# paics.1.L, Multifunctional protein ADE2-like isoform X1 in Xenopus laevis

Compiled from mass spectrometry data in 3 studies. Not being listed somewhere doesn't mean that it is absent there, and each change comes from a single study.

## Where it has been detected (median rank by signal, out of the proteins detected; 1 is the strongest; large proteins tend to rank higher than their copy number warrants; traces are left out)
animal cap blastomeres: no. 230 of 740 (1 study)

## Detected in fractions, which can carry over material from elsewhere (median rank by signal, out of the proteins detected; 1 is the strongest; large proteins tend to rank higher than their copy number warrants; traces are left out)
egg extract, sucrose gradient fraction: no. 270 of 2000 (1 study)

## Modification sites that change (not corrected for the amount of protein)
T796 phosphorylation (A0A1L8HTT3): progesterone-matured Xenopus laevis oocytes injected with HA-TRIM21 mRNA; Gwl depletion vs control antibody, 4 h after germinal vesicle breakdown: 3.2x higher (n=5)